Oryza sativa CBP1, Serine carboxypeptidase 1

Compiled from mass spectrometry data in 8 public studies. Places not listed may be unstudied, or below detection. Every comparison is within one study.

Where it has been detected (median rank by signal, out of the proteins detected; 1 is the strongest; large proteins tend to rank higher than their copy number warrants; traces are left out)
leaf (Oryza sativa with Magnaporthe oryzae)	no. 240 of 2300 (1 study)
seedling	no. 410 of 4200 (1 study)
leaf	no. 1200 of 6800 (6 studies, 400 to 3400)
shoot	no. 1200 of 4300 (1 study)
shoot (Oryza sativa with Rhizoctonia solani)	no. 1400 of 4300 (1 study)
seed	no. 4100 of 6000 (1 study)

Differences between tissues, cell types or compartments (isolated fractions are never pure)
seed vs leaf [Oryza sativa]: 6.2-fold lower (n=3)